# Protein transport protein Sec23A (SEC23A), Bos taurus

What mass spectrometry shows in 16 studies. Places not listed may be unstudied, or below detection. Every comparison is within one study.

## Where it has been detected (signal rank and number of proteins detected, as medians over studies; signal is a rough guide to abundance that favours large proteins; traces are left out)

- granulosa cells	#230 of 4100 (1 study)
- endometrial epithelial cells	#360 of 1700 (1 study)
- kidney	#710 of 5200 (1 study)
- 8-12 cell embryo	#400 of 1600 (1 study)
- rumen epithelium	#620 of 3000 (1 study)
- embryo	#520 of 1700 (1 study)
- 4-6 cell embryo	#530 of 1600 (1 study)
- corpus luteum	#600 of 1700 (1 study)
- arcuate nucleus	#1100 of 4300 (1 study)
- cumulus cells	#780 of 2100 (1 study)
- MDBK cells	#960 of 3100 (1 study)
- MDBK cells (Bos taurus with Caprine alphaherpesvirus 1)	#1000 of 3100 (1 study)
- submandibular gland	#1000 of 3100 (1 study)
- anterior pituitary	#1300 of 3800 (1 study)
- testis	#1400 of 4400 (1 study)
- myoblasts	#1600 of 4800 (1 study)
- blastocyst	#1400 of 2000 (1 study)

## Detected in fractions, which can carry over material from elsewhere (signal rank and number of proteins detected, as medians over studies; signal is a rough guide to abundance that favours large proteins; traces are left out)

- endometrium, decellularized extracellular matrix	#560 of 1900 (1 study)

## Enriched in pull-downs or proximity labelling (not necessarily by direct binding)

- immunoprecipitates from bovine testis | anti-alpha4s pull-down vs OX8 control antibody pull-down | 3.9-fold (n=4)

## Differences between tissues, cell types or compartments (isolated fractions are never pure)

- Bos taurus decellularized extracellular matrix | endometrium vs oviduct | 1.5-fold higher (n=10)